# MMP1317 (Uncharacterized protein), Methanococcus maripaludis [Q6LXN2]

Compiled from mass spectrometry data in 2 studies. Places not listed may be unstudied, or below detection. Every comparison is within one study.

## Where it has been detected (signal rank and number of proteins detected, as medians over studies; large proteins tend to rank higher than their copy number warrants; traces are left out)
• cultured cells | no. 560 of 1200 (2 studies, 460 to 660)

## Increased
• HR2 coculture sample 300 vs ancestral coculture — syntrophic coculture of Methanococcus maripaludis and Desulfovibrio vulgaris — 2.5× (n=5)
• HR2 coculture sample 1000 vs ancestral coculture — syntrophic coculture of Methanococcus maripaludis and Desulfovibrio vulgaris — 1.9× (n=5)